**Ints11 Integrator complex subunit 11 in Mus musculus**

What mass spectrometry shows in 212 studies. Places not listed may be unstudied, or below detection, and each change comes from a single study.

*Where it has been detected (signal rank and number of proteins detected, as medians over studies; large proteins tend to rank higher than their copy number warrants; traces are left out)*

* inhibitory forebrain neurons: rank 1200 of 3800 (1 study)
* activated splenocytes: rank 1500 of 5000 (1 study)
* activated CD4+ T cells: rank 1500 of 4800 (1 study)
* somites: rank 2000 of 7500 (1 study)
* forebrain excitatory neurons: rank 1700 of 4700 (1 study)
* Th2 cells: rank 2100 of 7200 (2 studies, 2000 to 2300)
* anterior presomitic mesoderm: rank 2200 of 7500 (1 study)
* MEF cells: rank 1900 of 5100 (1 study)
* blood progenitor cells: rank 2500 of 8300 (1 study)
* Neuro-2a cells: rank 2300 of 7200 (2 studies, 2300 to 2400)
* ovary: rank 2300 of 6900 (2 studies, 420 to 4200)
* head: rank 2100 of 5800 (1 study)
* B cells: rank 2300 of 6800 (2 studies, 2000 to 2700)
* posterior presomitic mesoderm: rank 2500 of 7400 (1 study)
* activated B cells: rank 2500 of 7800 (2 studies, 1900 to 3100)
* embryo: rank 2200 of 5700 (1 study)
* immortalized bone marrow-derived macrophages: rank 2100 of 5400 (2 studies, 840 to 3400)
* embryo head: rank 2500 of 7400 (1 study)
* lymph node fibroblastic reticular cells: rank 1500 of 2800 (1 study)
* lymph node T cells: rank 2400 of 7000 (1 study)
* thymus: rank 2700 of 7900 (2 studies, 1700 to 3600)
* T cells: rank 2400 of 6100 (3 studies, 2200 to 3300)
* B16-F10 cells: rank 2600 of 7400 (1 study)
* mIMCD3 cells: rank 2300 of 5400 (1 study)
* CD8+ T cells: rank 2600 of 6800 (9 studies, middle half 2400 to 2800)
* gastruloids: rank 2200 of 5000 (1 study)
* CGR8 cells: rank 2500 of 6000 (1 study)
* CD4+ T cells: rank 2700 of 7100 (7 studies, 1700 to 3800)
* IMG microglial cells: rank 2900 of 7700 (2 studies, 2500 to 3300)
* glomeruli: rank 3300 of 9700 (1 study)
* muscle stem cells: rank 2800 of 6900 (1 study)
* pluripotent stem cells: rank 2900 of 7000 (1 study)
* spleen B cells: rank 2700 of 5900 (2 studies, 2400 to 2900)
* hepatoma cells: rank 3300 of 8600 (1 study)
* cortical neurons: rank 3000 of 6900 (1 study)
* intestinal organoids: rank 2600 of 5300 (2 studies, 2300 to 2900)
* neuroblastoma tumor: rank 3300 of 8200 (2 studies, 3100 to 3500)
* marginal zone B cells: rank 2500 of 4900 (1 study)
* splenic marginal zone B cells: rank 2600 of 4900 (1 study)
* cytotoxic T cells: rank 3000 of 6600 (5 studies, 1300 to 4100)
* embryonic stem cells: rank 2700 of 5500 (18 studies, middle half 2200 to 2900)
* Th17 cells: rank 2900 of 6000 (1 study)
* podocytes: rank 3200 of 7400 (1 study)
* preCFU-E bone marrow progenitors: rank 2500 of 4400 (1 study)
* natural killer cells: rank 2600 of 4600 (1 study)
* microglia: rank 3200 of 7200 (2 studies, 3000 to 3400)
* spinal cord macrophages: rank 3500 of 8400 (1 study)
* embryonic fibroblasts: rank 3200 of 6800 (14 studies, middle half 2900 to 4100)
* preosteoclasts: rank 2900 of 5600 (1 study)
* bone marrow-derived macrophages: rank 3300 of 7200 (2 studies, 2800 to 3800)
* T-cell blasts: rank 2500 of 4100 (1 study)
* bone marrow: rank 3400 of 7600 (2 studies, 2600 to 4200)
* naive CD8+ T cells: rank 2700 of 4700 (2 studies, 2400 to 3100)
* colon epithelial cells: rank 3400 of 7300 (2 studies, 2700 to 4100)
* cardiac outflow tract: rank 3200 of 6200 (1 study)
* retinal progenitor cells: rank 2800 of 4700 (1 study)
* hematopoietic progenitor cells: rank 3300 of 6600 (1 study)
* preMegE bone marrow progenitors: rank 2600 of 4200 (1 study)
* Hepa 1-6 cells: rank 3600 of 7800 (1 study)
* spleen: rank 3600 of 7800 (8 studies, middle half 2600 to 4100)
* bone marrow neutrophils: rank 2400 of 3400 (1 study)
* LLC cells: rank 3000 of 5500 (1 study)
* J774A.1 cells: rank 3200 of 5900 (1 study)
* spermatogonia: rank 3200 of 5900 (2 studies, 3000 to 3300)
* nucleus pulposus: rank 2700 of 4300 (1 study)
* paw skin: rank 3500 of 6900 (2 studies, 3400 to 3600)
* kidney glomerulus: rank 3900 of 8800 (1 study)
* lineage-negative bone marrow cells: rank 2700 of 4000 (1 study)
* Ba/F3 cells: rank 3100 of 5300 (2 studies, 2800 to 3400)
* RAW264.7 cells: rank 3200 of 5700 (2 studies, 3000 to 3400)
* pancreatic islets: rank 3900 of 8400 (3 studies, 2500 to 4400)
* primary myoblasts: rank 2800 of 4100 (1 study)
* kidney tubules: rank 3500 of 6600 (1 study)
* dorsal root ganglion: rank 4100 of 8800 (2 studies, 2800 to 5400)
* MutuDC cells: rank 3500 of 6400 (1 study)
* brain endothelial cells: rank 3700 of 7200 (1 study)
* spermatocytes: rank 3700 of 7000 (1 study)
* NIH-3T3 cells: rank 3600 of 6800 (2 studies, 3600 to 3700)
* neocortex: rank 3200 of 5100 (1 study)
* AML cells: rank 3400 of 5600 (1 study)
* naive CD4+ T cells: rank 3100 of 4500 (1 study)
* colon: rank 4300 of 8800 (3 studies, 3300 to 5200)
* colon epithelium (Mus musculus with Citrobacter rodentium): rank 3700 of 6300 (1 study)
* glomerulus: rank 3600 of 6100 (3 studies, 2800 to 5700)
* calvarial osteoblasts: rank 3300 of 4800 (1 study)
* testis: rank 4200 of 7800 (4 studies, 2900 to 5000)
* γδT17 cells: rank 3700 of 6100 (1 study)
* lung: rank 4300 of 8200 (6 studies, 2400 to 5600)
* retina: rank 3900 of 6700 (4 studies, 2800 to 4800)
* blood myeloid cells: rank 3700 of 6000 (1 study)
* spinal cord stem cell cultures: rank 4200 of 7700 (1 study)
* BV-2 cells: rank 3800 of 6200 (3 studies, 3800 to 4500)
* round spermatids: rank 4100 of 7000 (1 study)
* fibroblasts: rank 3900 of 6400 (2 studies, 3100 to 4600)
* tenocytes: rank 3900 of 6200 (1 study)
* intestine: rank 4400 of 8000 (1 study)
* liver: rank 4200 of 7200 (17 studies, middle half 3800 to 5000)
* spinal cord neural stem cells: rank 3700 of 5400 (1 study)
* kidney: rank 4300 of 7400 (5 studies, 3800 to 6200)
* BMA3.1A7 cells: rank 3800 of 5500 (1 study)
* hippocampus: rank 4400 of 7300 (1 study)
* cardiomyocytes: rank 3900 of 5800 (2 studies, 3700 to 4100)
* C2C12 cells: rank 4000 of 6100 (2 studies, 3200 to 4900)
* bone marrow inflammatory monocytes: rank 4200 of 6700 (1 study)
* hepatocytes: rank 4400 of 7100 (2 studies, 4200 to 4600)
* femur: rank 4100 of 6200 (1 study)
* cerebellum: rank 4200 of 6300 (2 studies, 3600 to 4700)
* peritoneal macrophages: rank 4400 of 6800 (1 study)
* mini-oocytes: rank 4200 of 6000 (1 study)
* pelvis: rank 4200 of 6100 (1 study)
* cultured microglia: rank 4600 of 7000 (1 study)
* hippocampal neurons: rank 4700 of 7300 (2 studies, 4400 to 5000)
* splenic red pulp macrophages: rank 4400 of 6400 (1 study)
* pancreas: rank 5100 of 7900 (1 study)
* primary neurons: rank 5600 of 9200 (1 study)
* intestinal epithelial cells: rank 5000 of 7300 (1 study)
* brain: rank 6100 of 9400 (3 studies, 5300 to 6500)
* MIN6 cells: rank 5800 of 8300 (1 study)

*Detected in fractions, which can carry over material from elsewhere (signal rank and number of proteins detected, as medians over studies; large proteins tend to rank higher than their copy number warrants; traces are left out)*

* liver, pericentric heterochromatin: rank 550 of 2100 (1 study)
* liver, nucleus: rank 650 of 2800 (1 study)
* C2C12 cells, nucleus: rank 1100 of 5800 (1 study)
* embryonic stem cells, chromatin: rank 990 of 4200 (3 studies, 750 to 1600)
* brain, pericentric heterochromatin: rank 840 of 2800 (1 study)
* embryonic stem cells, nuclear extract: rank 1100 of 3800 (1 study)
* small intestinal epithelial cells, membranes: rank 1900 of 6400 (1 study)
* bone marrow, cytoplasm: rank 2100 of 7300 (1 study)

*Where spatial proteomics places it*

* nucleus: liver

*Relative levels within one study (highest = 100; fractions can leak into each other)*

* bone marrow 100, spleen 89, small intestine 45, kidney 42, down to subcutaneous white adipose tissue 22
* paw skin 100, dorsal root ganglion 45, dorsal spinal cord 30
* fractions of neural stem cells: nucleus 100, whole 51, cytosol 49

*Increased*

* anti-IgM + anti-CD40 + IL-4 (40 h) vs naive [B cells purified from lymph nodes of adult C57BL/6 mice]: 1.5-fold (n=3)
* CRM12 C. rodentium-attached cells (6 dpi) vs uninfected [EpCAM+ colonic epithelial cells sorted from distal colon of C57BL/6 mice]: 1.3-fold (n=3)
* epiblast-like stem cells (72 h) vs 2iL ground state [mouse E14Tg2a embryonic stem cells]: 1.7-fold (n=3)
* 2iL to serum/LIF for 3 days vs 2iL [mouse E14Tg2a embryonic stem cells]: 1.8-fold (n=3)
* APP NL-G-F knock-in vs wild type, 12 months old [CD11b-positive microglia isolated from cerebrum of mice]: 2.2-fold (n=3)

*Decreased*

* 4 weeks vs 1 week of age [brain of C57BL/6J mice]: 2.1-fold (n=9)
* CYLD-deficient vs wild-type, day 3 of reprogramming [mouse embryonic fibroblasts and early iPSC colonies during reprogramming with Yamanaka factors]: 1.7-fold (n=3)
* differentiated enterocyte-like state (Wnt inhibition with IWP-2) vs crypt-like state (Wnt stimulation with CHIR99021) [mini-gut organoids grown from mouse Lgr5+ intestinal stem cells in Matrigel]: 2.2-fold (n=3)
* differentiated (Wnt inhibition, IWP-2) vs crypt-like (Wnt stimulation, CHIR99021) [mini-gut organoids grown in Matrigel from mouse Lgr5+ intestinal stem cells]: 2.2-fold (n=3)
* 4 weeks vs 1 week of age [kidney of C57BL/6J mice]: 2-fold (n=10)
* ethanol vs untreated, in Bbs4 knockout cells [mouse kidney medullary (KM) cells]: quantified only in Bbs4 KO untreated (n=3)
* postnatal day 5 vs day 2 [oocytes isolated from mouse ovaries]: 2.7-fold (n=6)
* beta-cell Vps41 knockout vs floxed control [pancreatic islets of female mice]: 2-fold (n=3)

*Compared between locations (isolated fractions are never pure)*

* nucleus vs whole cell input [mouse neural stem cells]: 2-fold higher (n=4)
* nucleus vs cytosol [mouse neural stem cells]: 1.9-fold higher (n=4)